## Uncharacterized Uncharacterized protein FLJ45252 in Homo sapiens

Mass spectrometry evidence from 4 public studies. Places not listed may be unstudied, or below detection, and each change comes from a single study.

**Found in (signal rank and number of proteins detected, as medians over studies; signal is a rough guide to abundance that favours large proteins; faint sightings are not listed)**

• THP-1 cells; no. 3300 of 5900 (1 study)
• skin; no. 3600 of 5400 (1 study)
• MCF7 cells; no. 4400 of 6600 (1 study)

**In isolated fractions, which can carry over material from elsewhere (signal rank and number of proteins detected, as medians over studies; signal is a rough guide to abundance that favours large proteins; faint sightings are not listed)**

• HEK293 cells, nucleoplasm; no. 920 of 4000 (1 study)